**Drosophila melanogaster Mitochondrial import inner membrane translocase subunit Tim10 (Tim10)**

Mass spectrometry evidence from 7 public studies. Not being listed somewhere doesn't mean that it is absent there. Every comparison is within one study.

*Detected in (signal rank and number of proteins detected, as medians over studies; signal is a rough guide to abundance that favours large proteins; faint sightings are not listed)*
  flight muscle — no. 770 of 2200 (1 study)
  head — no. 1200 of 2400 (2 studies, 590 to 1800)
  prepupa — no. 2100 of 6900 (1 study)
  testis — no. 1900 of 5700 (1 study)
  whole body — no. 1600 of 3100 (1 study)
  larva — no. 2100 of 5000 (1 study)

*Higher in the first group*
  Virilizer knockdown vs lacZ control knockdown — Drosophila S2R+ cells — 1.9-fold (n=4)